**FA 11:0**

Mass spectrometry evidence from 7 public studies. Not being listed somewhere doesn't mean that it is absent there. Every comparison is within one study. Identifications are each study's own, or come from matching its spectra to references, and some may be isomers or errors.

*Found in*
* basal ganglia (Mus musculus)  2 studies
* cerebellum (Mus musculus)  2 studies
* cerebral cortex (Mus musculus)  2 studies
* hippocampus (Mus musculus)  2 studies
* hypothalamus (Mus musculus)  2 studies
* medulla (Mus musculus)  2 studies
* midbrain (Mus musculus)  2 studies
* olfactory bulb (Mus musculus)  2 studies
* pons (Mus musculus)  2 studies
* thalamus (Mus musculus)  2 studies
* blood serum (Homo sapiens)  1 study
* lung airways (Mus musculus)  1 study
* CD8+ T cells (Mus musculus)  1 study
* spleen (Myotis lucifugus)  1 study
* spleen (Myotis lucifugus with Pseudogymnoascus destructans)  1 study
* cultured cells (Trypanosoma brucei brucei)  1 study